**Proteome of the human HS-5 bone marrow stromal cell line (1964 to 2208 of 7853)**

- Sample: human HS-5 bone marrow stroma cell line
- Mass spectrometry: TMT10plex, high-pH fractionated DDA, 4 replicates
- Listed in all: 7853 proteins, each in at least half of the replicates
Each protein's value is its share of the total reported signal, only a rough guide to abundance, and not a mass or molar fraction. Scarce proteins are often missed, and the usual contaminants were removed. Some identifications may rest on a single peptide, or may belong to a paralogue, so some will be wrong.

| gene | accession | name | share (%) |
| --- | --- | --- | --- |
| QSOX2 | Q6ZRP7 | Sulfhydryl oxidase 2 | 0.013 |
| ARFGEF2 | Q9Y6D5 | Brefeldin A-inhibited guanine nucleotide-exchange protein 2 | 0.013 |
| NCOA5 | Q9HCD5 | Nuclear receptor coactivator 5 | 0.013 |
| TCEB1 | E5RHG8 | Transcription elongation factor B polypeptide 1 | 0.013 |
| OSBPL9 | Q96SU4 | Oxysterol-binding protein-related protein 9 | 0.013 |
| PPIC | P45877 | Peptidyl-prolyl cis-trans isomerase C | 0.013 |
| ETFDH | Q16134 | Electron transfer flavoprotein-ubiquinone oxidoreductase, mitochondrial | 0.013 |
| MMS19 | Q96T76 | MMS19 nucleotide excision repair protein homolog | 0.013 |
| COG3 | Q96JB2 | Conserved oligomeric Golgi complex subunit 3 | 0.013 |
| CD99L2 | Q8TCZ2 | CD99 antigen-like protein 2 | 0.013 |
| TRMT6 | Q9UJA5 | tRNA (adenine(58)-N(1))-methyltransferase non-catalytic subunit TRM6 | 0.013 |
| HSPA13 | P48723 | Heat shock 70 kDa protein 13 | 0.013 |
| SMARCAD1 | Q9H4L7 | SWI/SNF-related matrix-associated actin-dependent regulator of chromatin subfamily A containing DEAD/H box 1 | 0.013 |
| PPM1A | P35813 | Protein phosphatase 1A | 0.013 |
| WDR43 | Q15061 | WD repeat-containing protein 43 | 0.013 |
| ERGIC2 | A0A087WU02 | Endoplasmic reticulum-Golgi intermediate compartment protein 2 | 0.013 |
| PPP1R2 | P41236 | Protein phosphatase inhibitor 2 | 0.013 |
| MAPRE1 | Q15691 | Microtubule-associated protein RP/EB family member 1 | 0.013 |
| PSME3 | P61289 | Proteasome activator complex subunit 3 | 0.013 |
| FANCI | Q9NVI1 | Fanconi anemia group I protein | 0.013 |
| MARCKS | P29966 | Myristoylated alanine-rich C-kinase substrate | 0.013 |
| CCDC50 | Q8IVM0 | Coiled-coil domain-containing protein 50 | 0.013 |
| ATP5F1D | P30049 | ATP synthase F(1) complex subunit delta, mitochondrial | 0.013 |
| REPS1 | Q96D71 | RalBP1-associated Eps domain-containing protein 1 | 0.013 |
| PCYOX1 | Q9UHG3 | Prenylcysteine oxidase 1 | 0.013 |
| LRRC40 | Q9H9A6 | Leucine-rich repeat-containing protein 40 | 0.013 |
| HEATR3 | Q7Z4Q2 | HEAT repeat-containing protein 3 | 0.013 |
| ATM | Q13315 | Serine-protein kinase ATM | 0.012 |
| ABCB7 | A0A087WW65 | ATP-binding cassette sub-family B member 7, mitochondrial | 0.012 |
| ATP2C1 | B4E2Q0 | Calcium-transporting ATPase | 0.012 |
| PGRMC1 | O00264 | Membrane-associated progesterone receptor component 1 | 0.012 |
| GOSR1 | A0A087WYX5 | Golgi SNAP receptor complex member 1 | 0.012 |
| EMD | P50402 | Emerin | 0.012 |
| MTPAP | Q9NVV4 | Poly(A) RNA polymerase, mitochondrial | 0.012 |
| DHX57 | Q6P158 | Putative ATP-dependent RNA helicase DHX57 | 0.012 |
| SNTB2 | Q13425 | Beta-2-syntrophin | 0.012 |
| CSNK1A1 | P48729 | Casein kinase I isoform alpha | 0.012 |
| ARAP1 | E7EU13 | Arf-GAP with Rho-GAP domain, ANK repeat and PH domain-containing protein 1 | 0.012 |
| CBX1 | J3KS05 | Chromobox protein homolog 1 | 0.012 |
| RAB5C | P51148 | Ras-related protein Rab-5C | 0.012 |
| PFDN1 | O60925 | Prefoldin subunit 1 | 0.012 |
| NENF | Q9UMX5 | Neudesin | 0.012 |
| ABCC1 | P33527 | Multidrug resistance-associated protein 1 | 0.012 |
| LANCL1 | E9PHS0 | LanC-like protein 1 | 0.012 |
| CSNK2B | P67870 | Casein kinase II subunit beta | 0.012 |
| ATP6V1G1 | O75348 | V-type proton ATPase subunit G 1 | 0.012 |
| MRPL39 | Q9NYK5 | Large ribosomal subunit protein mL39 | 0.012 |
| SNX27 | Q96L92 | Sorting nexin-27 | 0.012 |
| FAM98A | Q8NCA5 | Protein FAM98A | 0.012 |
| LSM14B | Q5TBP9 | Protein LSM14 homolog B | 0.012 |
| GNE | Q9Y223 | Bifunctional UDP-N-acetylglucosamine 2-epimerase/N-acetylmannosamine kinase | 0.012 |
| TSN | E9PGT1 | Translin | 0.012 |
| SEC24B | O95487 | Protein transport protein Sec24B | 0.012 |
| RMDN3 | Q96TC7 | Regulator of microtubule dynamics protein 3 | 0.012 |
| USP24 | Q9UPU5 | Ubiquitin carboxyl-terminal hydrolase 24 | 0.012 |
| XPOT | O43592 | Exportin-T | 0.012 |
| CRIP2 | P52943 | Cysteine-rich protein 2 | 0.012 |
| CPSF7 | Q8N684 | Cleavage and polyadenylation specificity factor subunit 7 | 0.012 |
| SLC25A1 | P53007 | Tricarboxylate transport protein, mitochondrial | 0.012 |
| LSG1 | Q9H089 | Large subunit GTPase 1 homolog | 0.012 |
| HACD3 | Q9P035 | Very-long-chain (3R)-3-hydroxyacyl-CoA dehydratase 3 | 0.012 |
| CLPB | Q9H078 | Mitochondrial disaggregase | 0.012 |
| MTMR6 | Q9Y217 | Phosphatidylinositol-3,5-bisphosphate 3-phosphatase MTMR6 | 0.012 |
| UBFD1 | O14562 | Ubiquitin domain-containing protein UBFD1 | 0.012 |
| TRMT10C | Q7L0Y3 | tRNA methyltransferase 10 homolog C | 0.012 |
| TRIM5 | Q9C035 | Tripartite motif-containing protein 5 | 0.012 |
| XAB2 | Q9HCS7 | Pre-mRNA-splicing factor SYF1 | 0.012 |
| UAP1L1 | Q3KQV9 | UDP-N-acetylhexosamine pyrophosphorylase-like protein 1 | 0.012 |
| ELMO1 | Q92556 | Engulfment and cell motility protein 1 | 0.012 |
| IFIT5 | Q13325 | Interferon-induced protein with tetratricopeptide repeats 5 | 0.012 |
| BIN1 | O00499 | Myc box-dependent-interacting protein 1 | 0.012 |
| GPHN | F5H039 | Gephyrin | 0.012 |
| VPS39 | Q96JC1 | Vam6/Vps39-like protein | 0.012 |
| SEPT10 | B5ME97 | Septin 10, isoform CRA_c | 0.012 |
| TUSC3 | D6RA37 | Tumor suppressor candidate 3 | 0.012 |
| ANKMY2 | Q8IV38 | Ankyrin repeat and MYND domain-containing protein 2 | 0.012 |
| REXO2 | H0YGR4 | Oligoribonuclease, mitochondrial | 0.012 |
| APAF1 | C9JLV4 | Apoptotic protease-activating factor 1 | 0.012 |
| SRSF2 | J3KP15 | Serine/arginine-rich-splicing factor 2 | 0.012 |
| MAD2L1 | Q13257 | Mitotic spindle assembly checkpoint protein MAD2A | 0.012 |
| AIMP2 | Q13155 | Aminoacyl tRNA synthase complex-interacting multifunctional protein 2 | 0.012 |
| NSRP1 | Q9H0G5 | Nuclear speckle splicing regulatory protein 1 | 0.012 |
| M6PR | P20645 | Cation-dependent mannose-6-phosphate receptor | 0.012 |
| DDX52 | Q9Y2R4 | Probable ATP-dependent RNA helicase DDX52 | 0.012 |
| USP34 | Q70CQ2 | Ubiquitin carboxyl-terminal hydrolase 34 | 0.012 |
| TBCC | Q15814 | Tubulin-specific chaperone C | 0.012 |
| MAT2B | Q9NZL9 | Methionine adenosyltransferase 2 subunit beta | 0.012 |
| PPP1R21 | Q6ZMI0 | Protein phosphatase 1 regulatory subunit 21 | 0.012 |
| PYCR1 | P32322 | Pyrroline-5-carboxylate reductase 1, mitochondrial | 0.012 |
| ARMT1 | Q9H993 | Damage-control phosphatase ARMT1 | 0.012 |
| SLC4A4 | Q9Y6R1 | Electrogenic sodium bicarbonate cotransporter 1 | 0.012 |
| MRPL38 | Q96DV4 | Large ribosomal subunit protein mL38 | 0.012 |
| SMPD4 | H7BXF4 | Sphingomyelin phosphodiesterase 4 | 0.012 |
| TMEM109 | Q9BVC6 | Voltage-gated monoatomic cation channel TMEM109 | 0.012 |
| RABGGTA | Q92696 | Geranylgeranyl transferase type-2 subunit alpha | 0.012 |
| NUDCD3 | Q8IVD9 | NudC domain-containing protein 3 | 0.012 |
| PLBD2 | Q8NHP8 | Putative phospholipase B-like 2 | 0.012 |
| GSPT2 | Q8IYD1 | Eukaryotic peptide chain release factor GTP-binding subunit ERF3B | 0.012 |
| PKN1 | Q16512 | Serine/threonine-protein kinase N1 | 0.012 |
| UBXN7 | O94888 | UBX domain-containing protein 7 | 0.012 |
| DPP7 | Q9UHL4 | Dipeptidyl peptidase 2 | 0.012 |
| MRPS31 | Q92665 | Small ribosomal subunit protein mS31 | 0.012 |
| TBC1D8B | J3KN75 | TBC1 domain family member 8B | 0.012 |
| ERGIC1 | Q969X5 | Endoplasmic reticulum-Golgi intermediate compartment protein 1 | 0.012 |
| GK | P32189 | Glycerol kinase | 0.012 |
| TPX2 | Q9ULW0 | Targeting protein for Xklp2 | 0.012 |
| SRSF10 | O75494 | Serine/arginine-rich splicing factor 10 | 0.012 |
| ZCCHC8 | Q6NZY4 | Zinc finger CCHC domain-containing protein 8 | 0.012 |
| FABP5 | Q01469 | Fatty acid-binding protein 5 | 0.012 |
| USP13 | Q92995 | Ubiquitin carboxyl-terminal hydrolase 13 | 0.012 |
| TNPO3 | Q9Y5L0 | Transportin-3 | 0.012 |
| DNAJC8 | O75937 | DnaJ homolog subfamily C member 8 | 0.012 |
| RRAS2 | P62070 | Ras-related protein R-Ras2 | 0.012 |
| RPS4Y1 | C9JEH7 | 40S ribosomal protein S4, Y isoform 1 | 0.012 |
| DLAT | P10515 | Dihydrolipoyllysine-residue acetyltransferase component of pyruvate dehydrogenase complex, mitochondrial | 0.012 |
| TRMT1 | Q9NXH9 | tRNA (guanine(26)-N(2))-dimethyltransferase | 0.012 |
| PEX19 | P40855 | Peroxisomal biogenesis factor 19 | 0.012 |
| KIF20B | Q96Q89 | Kinesin-like protein KIF20B | 0.012 |
| RABGGTB | P53611 | Geranylgeranyl transferase type-2 subunit beta | 0.012 |
| KIFC1 | Q9BW19 | Kinesin-like protein KIFC1 | 0.012 |
| ANKRD13A | Q8IZ07 | Ankyrin repeat domain-containing protein 13A | 0.012 |
| USP16 | Q9Y5T5 | Ubiquitin carboxyl-terminal hydrolase 16 | 0.012 |
| PPP3R1 | D3YTA9 | Calcineurin subunit B type 1 | 0.012 |
| MCMBP | Q9BTE3 | Mini-chromosome maintenance complex-binding protein | 0.012 |
| NEGR1 | Q7Z3B1 | Neuronal growth regulator 1 | 0.012 |
| FKBP8 | Q14318 | Peptidyl-prolyl cis-trans isomerase FKBP8 | 0.012 |
| ETHE1 | M0QXB5 | Persulfide dioxygenase ETHE1, mitochondrial | 0.012 |
| ERAL1 | O75616 | GTPase Era, mitochondrial | 0.012 |
| DNMBP | Q6XZF7 | Dynamin-binding protein | 0.012 |
| MCCC2 | Q9HCC0 | Methylcrotonoyl-CoA carboxylase beta chain, mitochondrial | 0.012 |
| ADPRS | Q9NX46 | ADP-ribosylhydrolase ARH3 | 0.012 |
| PI4K2A | Q9BTU6 | Phosphatidylinositol 4-kinase type 2-alpha | 0.012 |
| PELP1 | Q8IZL8 | Proline-, glutamic acid- and leucine-rich protein 1 | 0.012 |
| PPWD1 | Q96BP3 | Peptidylprolyl isomerase domain and WD repeat-containing protein 1 | 0.012 |
| SAFB2 | Q14151 | Scaffold attachment factor B2 | 0.012 |
| RBM15 | A0A087WWP4 | Putative RNA-binding protein 15 | 0.012 |
| ILVBL | A1L0T0 | 2-hydroxyacyl-CoA lyase 2 | 0.012 |
| HERC2 | O95714 | E3 ubiquitin-protein ligase HERC2 | 0.012 |
| MCCC1 | Q96RQ3 | Methylcrotonoyl-CoA carboxylase subunit alpha, mitochondrial | 0.012 |
| NUDT21 | O43809 | Cleavage and polyadenylation specificity factor subunit 5 | 0.012 |
| RCN3 | Q96D15 | Reticulocalbin-3 | 0.012 |
| AARS2 | Q5JTZ9 | Alanine--tRNA ligase, mitochondrial | 0.012 |
| QRICH1 | Q2TAL8 | Transcriptional regulator QRICH1 | 0.012 |
| CPT2 | P23786 | Carnitine O-palmitoyltransferase 2, mitochondrial | 0.012 |
| CNOT3 | O75175 | CCR4-NOT transcription complex subunit 3 | 0.012 |
| SIN3A | Q96ST3 | Paired amphipathic helix protein Sin3a | 0.012 |
| CYP1B1 | Q16678 | Cytochrome P450 1B1 | 0.012 |
| ZNF598 | Q86UK7 | E3 ubiquitin-protein ligase ZNF598 | 0.012 |
| HNRNPA0 | Q13151 | Heterogeneous nuclear ribonucleoprotein A0 | 0.012 |
| SERPINE1 | P05121 | Plasminogen activator inhibitor 1 | 0.012 |
| RBM3 | P98179 | RNA-binding protein 3 | 0.012 |
| ACADM | B7Z9I1 | Medium-chain-specific acyl-CoA dehydrogenase, mitochondrial | 0.012 |
| MICAL2 | O94851 | [F-actin]-monooxygenase MICAL2 | 0.012 |
| NIPBL | Q6KC79 | Nipped-B-like protein | 0.012 |
| KANK1 | Q14678 | KN motif and ankyrin repeat domain-containing protein 1 | 0.012 |
| ARSA | A0A0C4DFZ2 | Arylsulfatase A | 0.011 |
| COG2 | Q14746 | Conserved oligomeric Golgi complex subunit 2 | 0.011 |
| ZMPSTE24 | O75844 | CAAX prenyl protease 1 homolog | 0.011 |
| CHP1 | Q99653 | Calcineurin B homologous protein 1 | 0.011 |
| AKT1 | P31749 | RAC-alpha serine/threonine-protein kinase | 0.011 |
| VPS52 | Q8N1B4 | Vacuolar protein sorting-associated protein 52 homolog | 0.011 |
| KIF23 | H7BYN4 | Kinesin-like protein | 0.011 |
| CHAMP1 | Q96JM3 | Chromosome alignment-maintaining phosphoprotein 1 | 0.011 |
| TUBB3 | Q13509 | Tubulin beta-3 chain | 0.011 |
| UBE4B | O95155 | Ubiquitin conjugation factor E4 B | 0.011 |
| ERCC2 | P18074 | General transcription and DNA repair factor IIH helicase subunit XPD | 0.011 |
| RRP9 | O43818 | U3 small nucleolar RNA-interacting protein 2 | 0.011 |
| RPS17 | A0A075B716 | 40S ribosomal protein S17 | 0.011 |
| AASS | Q9UDR5 | Alpha-aminoadipic semialdehyde synthase, mitochondrial | 0.011 |
| CCN1 | O00622 | CCN family member 1 | 0.011 |
| NSD2 | O96028 | Histone-lysine N-methyltransferase NSD2 | 0.011 |
| UBAP2 | Q5T6F2 | Ubiquitin-associated protein 2 | 0.011 |
| PSD3 | E5RIH3 | PH and SEC7 domain-containing protein 3 | 0.011 |
| PDE12 | F6T1Q0 | 2',5'-phosphodiesterase 12 | 0.011 |
| HNRNPH2 | P55795 | Heterogeneous nuclear ribonucleoprotein H2 | 0.011 |
| NMT1 | P30419 | Glycylpeptide N-tetradecanoyltransferase 1 | 0.011 |
| GCLM | P48507 | Glutamate--cysteine ligase regulatory subunit | 0.011 |
| LOC102724159 | A0A0B4J2E5 | Protein LOC102724159 | 0.011 |
| OSBPL8 | Q9BZF1 | Oxysterol-binding protein-related protein 8 | 0.011 |
| NHERF1 | O14745 | Na(+)/H(+) exchange regulatory cofactor NHE-RF1 | 0.011 |
| TACC3 | Q9Y6A5 | Transforming acidic coiled-coil-containing protein 3 | 0.011 |
| PIK3C2A | O00443 | Phosphatidylinositol 4-phosphate 3-kinase C2 domain-containing subunit alpha | 0.011 |
| UBE2N | P61088 | Ubiquitin-conjugating enzyme E2 N | 0.011 |
| ADSS2 | P30520 | Adenylosuccinate synthetase isozyme 2 | 0.011 |
| SREK1 | Q8WXA9 | Splicing regulatory glutamine/lysine-rich protein 1 | 0.011 |
| CCDC86 | Q9H6F5 | Coiled-coil domain-containing protein 86 | 0.011 |
| CCZ1B | P86790 | Vacuolar fusion protein CCZ1 homolog B | 0.011 |
| LSM12 | Q3MHD2 | Protein LSM12 | 0.011 |
| ENO3 | P13929 | Beta-enolase | 0.011 |
| RBBP5 | Q15291 | Retinoblastoma-binding protein 5 | 0.011 |
| CEP290 | O15078 | Centrosomal protein of 290 kDa | 0.011 |
| LYPLA2 | O95372 | Acyl-protein thioesterase 2 | 0.011 |
| YARS2 | Q9Y2Z4 | Tyrosine--tRNA ligase, mitochondrial | 0.011 |
| DNAJB12 | Q9NXW2 | DnaJ homolog subfamily B member 12 | 0.011 |
| PRUNE2 | Q8WUY3 | Protein prune homolog 2 | 0.011 |
| NUP107 | P57740 | Nuclear pore complex protein Nup107 | 0.011 |
| UTP25 | Q68CQ4 | U3 small nucleolar RNA-associated protein 25 homolog | 0.011 |
| TRA2B | P62995 | Transformer-2 protein homolog beta | 0.011 |
| POFUT2 | Q9Y2G5 | GDP-fucose protein O-fucosyltransferase 2 | 0.011 |
| PRORP | O15091 | Mitochondrial ribonuclease P catalytic subunit | 0.011 |
| STX5 | Q13190 | Syntaxin-5 | 0.011 |
| CENPE | Q02224 | Centromere-associated protein E | 0.011 |
| NHLRC2 | Q8NBF2 | NHL repeat-containing protein 2 | 0.011 |
| MRPS9 | P82933 | Small ribosomal subunit protein uS9m | 0.011 |
| FIS1 | Q9Y3D6 | Mitochondrial fission 1 protein | 0.011 |
| GMPPB | Q9Y5P6 | Mannose-1-phosphate guanylyltransferase catalytic subunit beta | 0.011 |
| LRRC8C | Q8TDW0 | Volume-regulated anion channel subunit LRRC8C | 0.011 |
| CDC73 | Q6P1J9 | Parafibromin | 0.011 |
| CD47 | H0YC40 | Leukocyte surface antigen CD47 | 0.011 |
| CLCN7 | P51798 | H(+)/Cl(-) exchange transporter 7 | 0.011 |
| PRPF19 | Q9UMS4 | Pre-mRNA-processing factor 19 | 0.011 |
| ANAPC7 | Q9UJX3 | Anaphase-promoting complex subunit 7 | 0.011 |
| ALDH16A1 | Q8IZ83 | Aldehyde dehydrogenase family 16 member A1 | 0.011 |
| GALNT10 | Q86SR1 | Polypeptide N-acetylgalactosaminyltransferase 10 | 0.011 |
| VKORC1 | Q9BQB6 | Vitamin K epoxide reductase complex subunit 1 | 0.011 |
| IST1 | P53990 | IST1 homolog | 0.011 |
| PTK7 | Q13308 | Inactive tyrosine-protein kinase 7 | 0.011 |
| LEMD3 | Q9Y2U8 | Inner nuclear membrane protein Man1 | 0.011 |
| SLC16A3 | O15427 | Monocarboxylate transporter 4 | 0.011 |
| NCOR2 | C9J0Q5 | Nuclear receptor corepressor 2 | 0.011 |
| RNPS1 | H3BMM9 | RNA-binding protein with serine-rich domain 1 | 0.011 |
| TSG101 | Q99816 | Tumor susceptibility gene 101 protein | 0.011 |
| PAWR | Q96IZ0 | PRKC apoptosis WT1 regulator protein | 0.011 |
| UBE2L3 | P68036 | Ubiquitin-conjugating enzyme E2 L3 | 0.011 |
| TCEA1 | P23193 | Transcription elongation factor A protein 1 | 0.011 |
| LIG1 | P18858 | DNA ligase 1 | 0.011 |
| AKR1C3 | A0A0A0MSS8 | Aldo-keto reductase family 1 member C3 | 0.011 |
| EIF2D | P41214 | Eukaryotic translation initiation factor 2D | 0.011 |
| IGFBP7 | Q16270 | Insulin-like growth factor-binding protein 7 | 0.011 |
| ZC3H7B | Q9UGR2 | Zinc finger CCCH domain-containing protein 7B | 0.011 |
| ANAPC1 | Q9H1A4 | Anaphase-promoting complex subunit 1 | 0.011 |
| BCAR1 | P56945 | Breast cancer anti-estrogen resistance protein 1 | 0.011 |
| EEF2K | O00418 | Eukaryotic elongation factor 2 kinase | 0.011 |
| RAB3B | P20337 | Ras-related protein Rab-3B | 0.011 |
| DNAJC21 | Q5F1R6 | DnaJ homolog subfamily C member 21 | 0.011 |
| NDUFS6 | O75380 | NADH dehydrogenase [ubiquinone] iron-sulfur protein 6, mitochondrial | 0.011 |
| POLA1 | A0A087WU64 | DNA polymerase | 0.011 |
| AIDA | Q96BJ3 | Axin interactor, dorsalization-associated protein | 0.011 |
| MIF | P14174 | Macrophage migration inhibitory factor | 0.011 |
| DNAJC16 | Q9Y2G8 | DnaJ homolog subfamily C member 16 | 0.011 |
| NFASC | H7BY57 | Neurofascin | 0.011 |
| SRFBP1 | Q8NEF9 | Serum response factor-binding protein 1 | 0.011 |
| MFN1 | Q8IWA4 | Mitofusin-1 | 0.011 |
| DTD1 | Q8TEA8 | D-aminoacyl-tRNA deacylase 1 | 0.011 |
| ARHGAP5 | A0A0A0MSK6 | Rho GTPase-activating protein 5 | 0.011 |